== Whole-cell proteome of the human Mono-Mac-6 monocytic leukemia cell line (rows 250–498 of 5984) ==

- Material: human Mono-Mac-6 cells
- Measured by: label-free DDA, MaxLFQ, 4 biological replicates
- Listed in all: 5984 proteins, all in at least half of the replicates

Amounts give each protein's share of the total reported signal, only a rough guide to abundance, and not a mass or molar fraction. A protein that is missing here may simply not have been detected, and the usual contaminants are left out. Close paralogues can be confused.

FH (Fumarate hydratase, mitochondrial): 0.076%; HMGB2 (High mobility group protein B2): 0.076%; SSB (Lupus La protein): 0.076%; SF3B1 (Splicing factor 3B subunit 1): 0.075%; ETFA (Electron transfer flavoprotein subunit alpha, mitochondrial): 0.075%; NUDC (Nuclear migration protein nudC): 0.074%; MYL6 (Myosin light polypeptide 6): 0.074%; DDX3X (ATP-dependent RNA helicase DDX3X): 0.074%; MOB4 (MOB-like protein phocein): 0.074%; ATIC (Bifunctional purine biosynthesis protein ATIC): 0.074%; PA2G4 (Proliferation-associated protein 2G4): 0.073%; AHCY (Adenosylhomocysteinase): 0.073%; MCM2 (DNA replication licensing factor MCM2): 0.073%; HUWE1 (E3 ubiquitin-protein ligase HUWE1): 0.073%; RPS8 (Small ribosomal subunit protein eS8): 0.072%; RPS20 (Small ribosomal subunit protein uS10): 0.072%; RNPEP (Aminopeptidase B): 0.072%; EZR (Ezrin): 0.071%; RPS10-NUDT3 (Small ribosomal subunit protein eS10): 0.071%; SRSF1 (Serine/arginine-rich splicing factor 1): 0.071%; ERP29 (Endoplasmic reticulum resident protein 29): 0.071%; IDH2 (Isocitrate dehydrogenase [NADP], mitochondrial): 0.071%; GDI2 (Rab GDP dissociation inhibitor beta): 0.071%.
DARS1 (Aspartate--tRNA ligase, cytoplasmic): 0.07%; H2AZ2/H2AZ1 (Histone H2A.V): 0.07%; CDC42 (Cell division control protein 42 homolog): 0.07%; RPS6 (Small ribosomal subunit protein eS6): 0.07%; PYGL (Glycogen phosphorylase, liver form): 0.07%; RPS11 (Small ribosomal subunit protein uS17): 0.07%; PHB1 (Prohibitin 1): 0.07%; VDAC2 (Non-selective voltage-gated ion channel VDAC2): 0.07%; PLIN3 (Perilipin-3): 0.07%; TNPO1 (Transportin-1): 0.07%; XPO1 (Exportin-1): 0.069%; PPA1 (Inorganic pyrophosphatase): 0.069%; IARS1 (Isoleucine--tRNA ligase, cytoplasmic): 0.069%; EIF3C/EIF3CL (Eukaryotic translation initiation factor 3 subunit C): 0.068%; PTGES3 (Prostaglandin E synthase 3): 0.068%; HSPA6 (Heat shock 70 kDa protein 6): 0.068%; RPS7 (Small ribosomal subunit protein eS7): 0.068%; HDGF (Hepatoma-derived growth factor): 0.067%; DDOST (Dolichyl-diphosphooligosaccharide--protein glycosyltransferase 48 kDa subunit): 0.066%; ACTR2 (Actin-related protein 2): 0.066%; VAMP8 (Vesicle-associated membrane protein 8): 0.066%; EIF3B (Eukaryotic translation initiation factor 3 subunit B): 0.066%; RPL13 (Large ribosomal subunit protein eL13): 0.066%.
RPL27A (Large ribosomal subunit protein uL15): 0.065%; ACAT1 (Acetyl-CoA acetyltransferase, mitochondrial): 0.065%; UNC13D (Protein unc-13 homolog D): 0.065%; PEBP1 (Phosphatidylethanolamine-binding protein 1): 0.065%; ECH1 (Delta(3,5)-Delta(2,4)-dienoyl-CoA isomerase, mitochondrial): 0.065%; H2AC11/H2AC14/H2AC12/… (Histone H2A type 1): 0.064%; EPB41L3 (Band 4.1-like protein 3): 0.064%; PFKL (ATP-dependent 6-phosphofructokinase, liver type): 0.064%; MCM5 (DNA replication licensing factor MCM5): 0.064%; HNRNPF (Heterogeneous nuclear ribonucleoprotein F): 0.064%; GART (Trifunctional purine biosynthetic protein adenosine-3): 0.063%; HNRNPA0 (Heterogeneous nuclear ribonucleoprotein A0): 0.063%; FUS (RNA-binding protein FUS): 0.063%; CAPZA1 (F-actin-capping protein subunit alpha-1): 0.063%; APEX1 (DNA repair nuclease/redox regulator APEX1): 0.063%; GNAI2 (Guanine nucleotide-binding protein G(i) subunit alpha-2): 0.063%; CBR1 (Carbonyl reductase [NADPH] 1): 0.063%; MACROH2A1 (Core histone macro-H2A.1): 0.062%; CHD4 (Chromodomain-helicase-DNA-binding protein 4): 0.062%; EFTUD2 (116 kDa U5 small nuclear ribonucleoprotein component): 0.062%; S100A4 (Protein S100-A4): 0.062%; TOP1 (DNA topoisomerase 1): 0.062%; GATD3 (Glutamine amidotransferase-like class 1 domain-containing protein 3, mitochondrial): 0.062%.
GRB2 (Growth factor receptor-bound protein 2): 0.062%; CACYBP (Calcyclin-binding protein): 0.062%; PAK2 (Serine/threonine-protein kinase PAK 2): 0.061%; RPL26 (Large ribosomal subunit protein uL24): 0.061%; ARPC5 (Actin-related protein 2/3 complex subunit 5): 0.061%; RPL23A (Large ribosomal subunit protein uL23): 0.061%; ARF1 (ADP-ribosylation factor 1): 0.061%; QARS1 (Glutamine--tRNA ligase): 0.061%; COPB1 (Coatomer subunit beta): 0.06%; RPS25 (Small ribosomal subunit protein eS25): 0.06%; G6PD (Glucose-6-phosphate 1-dehydrogenase): 0.06%; HDLBP (Vigilin): 0.06%; HCLS1 (Hematopoietic lineage cell-specific protein): 0.06%; SUPT16H (FACT complex subunit SPT16): 0.06%; PCBP2 (Poly(rC)-binding protein 2): 0.06%; TPT1 (Translationally-controlled tumor protein): 0.06%; NUMA1 (Nuclear mitotic apparatus protein 1): 0.06%; SOD1 (Superoxide dismutase [Cu-Zn]): 0.06%; PSMA1 (Proteasome subunit alpha type-1): 0.059%; RRBP1 (Ribosome-binding protein 1): 0.059%; CAD (Multifunctional protein CAD): 0.059%; CSTB (Cystatin-B): 0.059%; HSPE1 (10 kDa heat shock protein, mitochondrial): 0.059%.
SRRT (Serrate RNA effector molecule homolog): 0.058%; DHX15 (ATP-dependent RNA helicase DHX15): 0.058%; GLUD1 (Glutamate dehydrogenase 1, mitochondrial): 0.058%; COPG1 (Coatomer subunit gamma-1): 0.058%; CAPRIN1 (Caprin-1): 0.058%; PSMA5 (Proteasome subunit alpha type-5): 0.058%; RPL18A (Large ribosomal subunit protein eL20): 0.058%; SRSF3 (Serine/arginine-rich splicing factor 3): 0.057%; CLTA (Clathrin light chain A): 0.057%; GSTO1 (Glutathione S-transferase omega-1): 0.057%; SF3B3 (Splicing factor 3B subunit 3): 0.056%; EIF2S3/EIF2S3B (Eukaryotic translation initiation factor 2 subunit 3): 0.056%; NNT (NAD(P) transhydrogenase, mitochondrial): 0.056%; TFRC (Transferrin receptor protein 1): 0.056%; ALYREF (THO complex subunit 4): 0.056%; S100A6 (Protein S100-A6): 0.055%; HMGN3 (High mobility group nucleosome-binding domain-containing protein 3): 0.055%; RAB1A (Ras-related protein Rab-1A): 0.055%; FERMT3 (Fermitin family homolog 3): 0.055%; HNRNPDL (Heterogeneous nuclear ribonucleoprotein D-like): 0.055%; SF3B2 (Splicing factor 3B subunit 2): 0.055%; SAMHD1 (Deoxynucleoside triphosphate triphosphohydrolase SAMHD1): 0.054%; SHMT2 (Serine hydroxymethyltransferase, mitochondrial): 0.054%.
MYO18A (Unconventional myosin-XVIIIa): 0.054%; THRAP3 (Thyroid hormone receptor-associated protein 3): 0.054%; RANBP2 (E3 SUMO-protein ligase RanBP2): 0.054%; NSF (Vesicle-fusing ATPase): 0.054%; B2M (Beta-2-microglobulin): 0.054%; SUMO2 (Small ubiquitin-related modifier 2): 0.054%; RPS16 (Small ribosomal subunit protein uS9): 0.054%; PNP (Purine nucleoside phosphorylase): 0.054%; LONP1 (Lon protease homolog, mitochondrial): 0.053%; SH3BGRL3 (SH3 domain-binding glutamic acid-rich-like protein 3): 0.053%; ARPC4 (Actin-related protein 2/3 complex subunit 4): 0.053%; ITGAL (Integrin alpha-L): 0.053%; EIF5B (Eukaryotic translation initiation factor 5B): 0.053%; CS (Citrate synthase, mitochondrial): 0.053%; YWHAQ (14-3-3 protein theta): 0.053%; PPP1CA (Serine/threonine-protein phosphatase PP1-alpha catalytic subunit): 0.052%; GMPS (GMP synthase [glutamine-hydrolyzing]): 0.052%; PSMD1 (26S proteasome non-ATPase regulatory subunit 1): 0.052%; LRPAP1 (Alpha-2-macroglobulin receptor-associated protein): 0.052%; RAB7A (Ras-related protein Rab-7a): 0.052%; ILF2 (Interleukin enhancer-binding factor 2): 0.052%; CORO1A (Coronin-1A): 0.051%; CNDP2 (Cytosolic non-specific dipeptidase): 0.051%.
FUBP1 (Far upstream element-binding protein 1): 0.051%; NAA15 (N-alpha-acetyltransferase 15, NatA auxiliary subunit): 0.051%; EIF3J (Eukaryotic translation initiation factor 3 subunit J): 0.051%; GTF2I (General transcription factor II-I): 0.051%; KHDRBS1 (KH domain-containing, RNA-binding, signal transduction-associated protein 1): 0.051%; PHB2 (Prohibitin-2): 0.05%; RBBP7 (Histone-binding protein RBBP7): 0.05%; RPS23 (Small ribosomal subunit protein uS12): 0.05%; DNAJA1 (DnaJ homolog subfamily A member 1): 0.05%; G3BP2 (Ras GTPase-activating protein-binding protein 2): 0.05%; HMGA1 (High mobility group protein HMG-I/HMG-Y): 0.05%; RUVBL1 (RuvB-like 1): 0.05%; SMC3 (Structural maintenance of chromosomes protein 3): 0.05%; RPS14 (Small ribosomal subunit protein uS11): 0.05%; ABCE1 (ATP-binding cassette sub-family E member 1): 0.05%; LAP3 (Cytosol aminopeptidase): 0.05%; COPB2 (Coatomer subunit beta'): 0.049%; DUT (Deoxyuridine 5'-triphosphate nucleotidohydrolase, mitochondrial): 0.049%; RPS27 (Small ribosomal subunit protein eS27): 0.049%; FMC1/LUC7L2 (Protein FMC1 homolog): 0.049%; ESYT1 (Extended synaptotagmin-1): 0.049%; PSMD11 (26S proteasome non-ATPase regulatory subunit 11): 0.049%; SMC1A (Structural maintenance of chromosomes protein 1A): 0.049%.
MAT2A (S-adenosylmethionine synthase isoform type-2): 0.049%; EIF2S1 (Eukaryotic translation initiation factor 2 subunit 1): 0.049%; BSG (Basigin): 0.049%; DNMT1 (DNA (cytosine-5)-methyltransferase 1): 0.048%; RPL18 (Large ribosomal subunit protein eL18): 0.048%; SP100 (Nuclear autoantigen Sp-100): 0.048%; SRSF7 (Serine/arginine-rich splicing factor 7): 0.048%; ATP6V1A (V-type proton ATPase catalytic subunit A): 0.048%; CTSD (Cathepsin D): 0.048%; OLA1 (Obg-like ATPase 1): 0.048%; MTPN (Myotrophin): 0.048%; U2AF2 (Splicing factor U2AF 65 kDa subunit): 0.048%; CNBP (CCHC-type zinc finger nucleic acid binding protein): 0.048%; ERP44 (Endoplasmic reticulum resident protein 44): 0.048%; RPL24 (Large ribosomal subunit protein eL24): 0.048%; PRPF19 (Pre-mRNA-processing factor 19): 0.048%; UBA2 (SUMO-activating enzyme subunit 2): 0.048%; VAPA (Vesicle-associated membrane protein-associated protein A): 0.047%; DDB1 (DNA damage-binding protein 1): 0.047%; PSMA7 (Proteasome subunit alpha type-7): 0.047%; HMGN1 (Non-histone chromosomal protein HMG-14): 0.047%; RPL10 (Large ribosomal subunit protein uL16): 0.047%; NOLC1 (Nucleolar and coiled-body phosphoprotein 1): 0.047%.
HNRNPUL2 (Heterogeneous nuclear ribonucleoprotein U-like protein 2): 0.047%; CAND1 (Cullin-associated NEDD8-dissociated protein 1): 0.047%; PSME2 (Proteasome activator complex subunit 2): 0.047%; DDX17 (Probable ATP-dependent RNA helicase DDX17): 0.047%; UGGT1 (UDP-glucose:glycoprotein glucosyltransferase 1): 0.047%; ELAVL1 (ELAV-like protein 1): 0.047%; DBI (Acyl-CoA-binding protein): 0.047%; LMAN1 (Protein ERGIC-53): 0.047%; PRRC2C (Protein PRRC2C): 0.047%; HSD17B4 (Peroxisomal multifunctional enzyme type 2): 0.046%; CTSC (Dipeptidyl peptidase 1): 0.046%; RPS21 (Small ribosomal subunit protein eS21): 0.046%; KTN1 (Kinectin): 0.046%; PRDX4 (Peroxiredoxin-4): 0.046%; SDHA (Succinate dehydrogenase [ubiquinone] flavoprotein subunit, mitochondrial): 0.046%; PTPN6 (Tyrosine-protein phosphatase non-receptor type 6): 0.046%; GNB1 (Guanine nucleotide-binding protein G(I)/G(S)/G(T) subunit beta-1): 0.046%; ARHGEF2 (Rho guanine nucleotide exchange factor 2): 0.046%; ANXA1 (Annexin A1): 0.046%; IPO4 (Importin-4): 0.046%; SMC4 (Structural maintenance of chromosomes protein 4): 0.046%; RAC2 (Ras-related C3 botulinum toxin substrate 2): 0.045%; HSD17B10 (3-hydroxyacyl-CoA dehydrogenase type-2): 0.045%.
ABCF1 (ATP-binding cassette sub-family F member 1): 0.045%; RPL23 (Large ribosomal subunit protein uL14): 0.045%; RPS15A (Small ribosomal subunit protein uS8): 0.045%; MNDA (Myeloid cell nuclear differentiation antigen): 0.045%; PGM2 (Phosphopentomutase): 0.045%; RARS1 (Arginine--tRNA ligase, cytoplasmic): 0.045%; RPS17 (Small ribosomal subunit protein eS17): 0.045%; LAMP1 (Lysosome-associated membrane glycoprotein 1): 0.045%; IPO7 (Importin-7): 0.045%; ALDH18A1 (Delta-1-pyrroline-5-carboxylate synthase): 0.045%; ATP2A2 (Sarcoplasmic/endoplasmic reticulum calcium ATPase 2): 0.045%; SRRM2 (Serine/arginine repetitive matrix protein 2): 0.044%; EIF4A3 (Eukaryotic initiation factor 4A-III): 0.044%; RUVBL2 (RuvB-like 2): 0.044%; BCLAF1 (Bcl-2-associated transcription factor 1): 0.044%; ACO2 (Aconitate hydratase, mitochondrial): 0.044%; NARS1 (Asparagine--tRNA ligase, cytoplasmic): 0.044%; PSMC4 (26S proteasome regulatory subunit 6B): 0.044%; RPL34 (Large ribosomal subunit protein eL34): 0.044%; HADH (Hydroxyacyl-coenzyme A dehydrogenase, mitochondrial): 0.044%; DIAPH1 (Protein diaphanous homolog 1): 0.043%; DDX1 (ATP-dependent RNA helicase DDX1): 0.043%; EIF2S2 (Eukaryotic translation initiation factor 2 subunit 2): 0.043%.
FKBP4 (Peptidyl-prolyl cis-trans isomerase FKBP4): 0.043%; GARS1 (Glycine--tRNA ligase): 0.043%; RPS15 (Small ribosomal subunit protein uS19): 0.043%; CCAR2 (Cell cycle and apoptosis regulator protein 2): 0.043%; GSPT1 (Eukaryotic peptide chain release factor GTP-binding subunit ERF3A): 0.043%; RPL31 (Large ribosomal subunit protein eL31): 0.043%; RPL13A (Large ribosomal subunit protein uL13): 0.042%; BANF1 (Barrier-to-autointegration factor): 0.042%; SEC31A (Protein transport protein Sec31A): 0.042%; PPA2 (Inorganic pyrophosphatase 2, mitochondrial): 0.042%; BCAP31 (B-cell receptor-associated protein 31): 0.041%; LTA4H (Leukotriene A-4 hydrolase): 0.041%; HNRNPAB (Heterogeneous nuclear ribonucleoprotein A/B): 0.041%; BZW1 (eIF5-mimic protein 2): 0.041%; RAD23B (UV excision repair protein RAD23 homolog B): 0.041%; SRSF2 (Serine/arginine-rich splicing factor 2): 0.041%; EIF4H (Eukaryotic translation initiation factor 4H): 0.041%; SSRP1 (FACT complex subunit SSRP1): 0.041%; DLD (Dihydrolipoyl dehydrogenase, mitochondrial): 0.041%.